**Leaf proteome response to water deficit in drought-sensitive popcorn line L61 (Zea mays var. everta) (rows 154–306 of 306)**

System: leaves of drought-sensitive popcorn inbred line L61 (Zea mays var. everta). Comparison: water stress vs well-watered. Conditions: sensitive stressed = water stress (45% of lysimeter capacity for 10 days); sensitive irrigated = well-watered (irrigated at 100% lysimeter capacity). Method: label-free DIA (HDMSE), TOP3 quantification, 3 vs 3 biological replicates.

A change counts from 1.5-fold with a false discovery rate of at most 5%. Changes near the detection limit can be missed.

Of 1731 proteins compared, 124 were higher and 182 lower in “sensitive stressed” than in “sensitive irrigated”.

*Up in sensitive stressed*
Ornithine transcarbamylase (LOC100284885): 1.8×; Early nodulin-like protein 9 (LOC100273206): 1.8×; Elongation factor Ts, mitochondrial (LOC100192861): 1.8×; Beta-glucosidase 17 (ZEAMMB73_Zm00001d041777): 1.8×; Glutathione transferase19 (ZEAMMB73_Zm00001d036951): 1.8×; Ketol-acid reductoisomerase (LOC100193695): 1.8×; ADP,ATP carrier protein (LOC100284305): 1.8×; Aconitate hydratase (LOC100304315): 1.8×; Ribonucleoprotein (LOC100282806): 1.8×; NAD(P)-binding Rossmann-fold superfamily protein (ZEAMMB73_Zm00001d053545): 1.8×; Putative mitochondrial-processing peptidase subunit beta mitochondrial (ZEAMMB73_Zm00001d028194): 1.8×; Branched-chain-amino-acid aminotransferase (ZEAMMB73_Zm00001d029848): 1.8×; Heat shock 70 kDa protein 6 chloroplastic (ZEAMMB73_Zm00001d041119): 1.8×; Heat shock 70 kDa protein (ZEAMMB73_Zm00001d012420): 1.7×; V-type proton ATPase subunit C (LOC100281241): 1.7×; Aldose reductase (ZEAMMB73_Zm00001d042869): 1.7×; Argininosuccinate lyase (LOC100191977): 1.7×; Sulfurtransferase (LOC100275494): 1.7×; Peptidase beta subunit (A0A1D6PHH8): 1.7×; Chaperone protein ClpB1 (LOC541780): 1.7×; Ketol-acid reductoisomerase (ZEAMMB73_Zm00001d009638): 1.7×; E1 ubiquitin-activating enzyme (ZEAMMB73_Zm00001d023222): 1.7×; Phosphoenolpyruvate carboxylase (LOC542372): 1.7×; CHL-CPN10 (ZEAMMB73_Zm00001d002408): 1.6×.
Activator of 90 kDa heat shock protein ATPase (LOC100285670): 1.6×; Chaperonin CPN60-1, mitochondrial (CH61): 1.6×; 3-isopropylmalate dehydrogenase (LOC100284589): 1.6×; Ras-related protein RABD2c (ZEAMMB73_Zm00001d011162): 1.6×; UTP--glucose-1-phosphate uridylyltransferase (ZEAMMB73_Zm00001d021421): 1.6×; Plastoquinol--plastocyanin reductase (LOC100273026): 1.6×; RAN GTPase-activating protein 2 (ZEAMMB73_Zm00001d017239): 1.6×; Aquaporin PIP2-1 (ZEAMMB73_Zm00001d019563): 1.6×; Plasma membrane ATPase (ZEAMMB73_Zm00001d002006): 1.6×; KH domain-containing protein (ZEAMMB73_Zm00001d053564): 1.6×; Heat shock 70 kDa protein (ZEAMMB73_Zm00001d013842): 1.6×; Sedoheptulose-17-bisphosphatase chloroplastic (ZEAMMB73_Zm00001d042840): 1.6×; Heat shock 70 kDa protein 6 chloroplastic (ZEAMMB73_Zm00001d033591): 1.6×; Proteasome subunit alpha type (LOC100191947): 1.5×; Coproporphyrinogen oxidase (LOC100500945): 1.5×; Elongation factor Ts, mitochondrial (EFTS): 1.5×; L-ascorbate peroxidase (LOC103639279): 1.5×; 60S acidic ribosomal protein P0 (ZEAMMB73_Zm00001d035201): 1.5×.

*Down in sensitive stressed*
DNA binding activity2 (ZEAMMB73_Zm00001d043991): 4×; 50S ribosomal protein L9, chloroplastic (ZEAMMB73_Zm00001d018412): 3.9×; Carboxypeptidase (ZEAMMB73_Zm00001d029410): 3.8×; Peroxidase (LOC103639086): 3.8×; 30S ribosomal protein S13 chloroplastic (ZEAMMB73_Zm00001d033665): 3.7×; Plastocyanin (LOC103629356): 3.7×; 60S ribosomal protein L2 (LOC100191681): 3.5×; 60S ribosomal protein L10-3 (ZEAMMB73_Zm00001d033128): 3.5×; 60S ribosomal protein L7-2 (ZEAMMB73_Zm00001d030114): 3.5×; 50S ribosomal protein L18 chloroplastic (ZEAMMB73_Zm00001d034724): 3.4×; 40S ribosomal protein S3a (LOC100273118): 3.4×; Uncharacterized protein (ZEAMMB73_Zm00001d027944): 3.4×; 40S ribosomal protein S15 (LOC100216869): 3.4×; 60S ribosomal protein L5-1 homolog a (LOC103650892): 3.4×; 50S ribosomal protein L6 (LOC100285964): 3.3×.
Ribosome-recycling factor, chloroplastic (LOC100217177): 3.3×; 60S ribosomal protein L18 (LOC100192878): 3.1×; Subtilisin-like protease SBT5.3 (LOC103626827): 3.1×; Serine--glyoxylate aminotransferase (SGAT): 3.1×; Nodulin-related protein 1 (LOC100278648): 3.1×; Uncharacterized protein (LOC100276451): 3×; Peroxidase (ZEAMMB73_Zm00001d052335): 3×; 50S ribosomal protein L16, chloroplastic (RK16): 3×; 50S ribosomal protein L15 chloroplastic (LOC100273366): 3×; Small nuclear ribonucleoprotein Sm D1 (LOC100286216): 2.9×; Uncharacterized protein (A0A1X7YED4): 2.9×; 5-methyltetrahydropteroyltriglutamate--homocysteine S-methyltransferase (LOC100286153): 2.9×; 60S ribosomal protein L14-1 (ZEAMMB73_Zm00001d021445): 2.9×; 40S ribosomal protein S16 (LOC100283242): 2.8×; Peroxidase (LOC100273479): 2.7×.
40S ribosomal protein S10-1 (ZEAMMB73_Zm00001d025413): 2.7×; 60S ribosomal protein L13a-1 (LOC100283655): 2.7×; 40S ribosomal protein S17-1 (LOC100194345): 2.7×; Helix-loop-helix DNA-binding domain containing protein (ZEAMMB73_Zm00001d033957): 2.7×; Photosystem II repair protein PSB27-H1 chloroplastic (LOC100282043): 2.7×; Oxygen-evolving enhancer protein 3-2, chloroplastic (PSBQ2): 2.7×; 40S ribosomal protein S10-1 (ZEAMMB73_Zm00001d048305): 2.6×; 40S ribosomal protein S14 (LOC100192550): 2.6×; Abscisic acid stress ripening3 (ZEAMMB73_Zm00001d003712): 2.6×; Peroxidase (ZEAMMB73_Zm00001d046184): 2.6×; 60S ribosomal protein L28-1 (ZEAMMB73_Zm00001d038865): 2.6×; PGR5-like protein 1B chloroplastic (LOC100273908): 2.5×; Starch synthase, chloroplastic/amyloplastic (LOC100125638): 2.5×; Peroxidase (LOC103628960): 2.5×; Chaperonin (ZEAMMB73_Zm00001d038456): 2.4×.
Carboxypeptidase (ZEAMMB73_Zm00001d048690): 2.4×; 60S ribosomal protein L18 (LOC100194344): 2.4×; Grx_C4-glutaredoxin subgroup I (LOC100282495): 2.4×; Carotenoid 910(9'10')-cleavage dioxygenase 1 (ZEAMMB73_Zm00001d048373): 2.4×; Elongation factor 1-alpha (LOC100284707): 2.4×; Phospholipase A1-Igamma1 chloroplastic (LOC107303346): 2.4×; Tropinone reductase-like protein (LOC100273624): 2.4×; Peroxidase (LOC100283865): 2.4×; 50S ribosomal protein L23, chloroplastic (RK23): 2.4×; 60S ribosomal protein L4-1 (LOC100191314): 2.4×; Isocitrate dehydrogenase (LOC542698): 2.4×; Arginine decarboxylase (LOC100193626): 2.3×; dTDP-glucose dehydratase homolog csu219 (ZEAMMB73_Zm00001d028653): 2.3×; Helicase protein MOM1 (ZEAMMB73_Zm00001d039940): 2.3×; 40S ribosomal protein S23-2 (ZEAMMB73_Zm00001d012978): 2.2×.
Probable UDP-arabinopyranose mutase 1 (RGP1): 2.2×; PGR5 (LOC100285080): 2.2×; Cysteine-rich repeat secretory protein 55 (ZEAMMB73_Zm00001d028651): 2.2×; Acetamidase/Formamidase family protein (ZEAMMB73_Zm00001d043348): 2.2×; Malate dehydrogenase (LOC100193743): 2.2×; Peptidylprolyl isomerase (LOC100272860): 2.2×; ATP-dependent DNA helicase (ZEAMMB73_Zm00001d040584): 2.1×; Ferredoxin--nitrite reductase chloroplastic (ZEAMMB73_Zm00001d018161): 2.1×; Calmodulin protein 2, touch-induced (ZEAMMB73_Zm00001d008573): 2.1×; Mo-molybdopterin cofactor sulfurase (ZEAMMB73_Zm00001d006342): 2.1×; Shepherd-like1 (LOC100279926): 2.1×; Dihydrolipoamide acetyltransferase component of pyruvate dehydrogenase complex (ZEAMMB73_Zm00001d053580): 2×; Aspartic proteinase A1 (ZEAMMB73_Zm00001d044835): 2×; Protease inhibitor (pis7): 2×; 30S ribosomal protein S4, chloroplastic (LOC100192774): 2×.
Phosphogluconate dehydrogenase (NADP(+)-dependent, decarboxylating) (ZEAMMB73_Zm00001d035925): 2×; Putative ribosomal protein S4 (RPS4A) family protein (ZEAMMB73_Zm00001d037876): 2×; Sterile alpha motif (SAM) domain-containing protein (ZEAMMB73_Zm00001d005812): 1.9×; Osmotin-like protein OSM34 (LOC100276695): 1.9×; Peptidylprolyl isomerase (ZEAMMB73_Zm00001d046940): 1.9×; Histone H2A (LOC100501984): 1.9×; 50S ribosomal protein L6 chloroplastic (ZEAMMB73_Zm00001d047462): 1.9×; Calcium-binding EF-hand family protein (LOC100277079): 1.9×; Vegetative storage protein 2 (ZEAMMB73_Zm00001d037681): 1.8×; RNA-binding (RRM/RBD/RNP motifs) family protein (ZEAMMB73_Zm00001d053572): 1.8×; Chitinase (ZEAMMB73_Zm00001d036370): 1.8×; Chlorophyll a-b binding protein, chloroplastic (ZEAMMB73_Zm00001d007267): 1.8×; Fructokinase-1 (LOC100502178): 1.8×; Peptidylprolyl isomerase (ZEAMMB73_Zm00001d032127): 1.8×; Glutathione peroxidase (LOC100280060): 1.7×.
Glutathione peroxidase (LOC100272844): 1.7×; Oxygen-evolving enhancer protein 3-1, chloroplastic (PSBQ1): 1.7×; Peptidyl-prolyl cis-trans isomerase (ZEAMMB73_Zm00001d036442): 1.7×; Glycerophosphodiester phosphodiesterase (ZEAMMB73_Zm00001d050917): 1.7×; L-ascorbate peroxidase (ZEAMMB73_Zm00001d038867): 1.7×; Glutaredoxin-C5 chloroplastic (ZEAMMB73_Zm00001d031856): 1.7×; Thylakoid lumenal 17.4 kDa protein chloroplastic (LOC100194054): 1.7×; Enzyme of the cupin superfamily (LOC100191739): 1.7×; Lactoylglutathione lyase / glyoxalase I family protein (LOC100282507): 1.7×; Peptidase beta subunit (ZEAMMB73_Zm00001d048102): 1.7×; Peptidylprolyl isomerase (LOC100285758): 1.7×; Purple acid phosphatase (LOC100281588): 1.6×; Dihydrolipoyllysine-residue succinyltransferase (LOC100280624): 1.6×; Photosystem I subunit d1 (ZEAMMB73_Zm00001d013039): 1.6×; 5-methyltetrahydropteroyltriglutamate--homocysteine S-methyltransferase (LOC541714): 1.6×.
Adenosine kinase (LOC103653801): 1.6×; Thioredoxin superfamily protein (LOC100278440): 1.6×; Sodium/hydrogen exchanger 2 (ZEAMMB73_Zm00001d026118): 1.6×; Peptidylprolyl isomerase (LOC103634744): 1.6×; Thioredoxin-dependent peroxiredoxin (LOC100283690): 1.5×; L-ascorbate peroxidase (LOC100194161): 1.5×.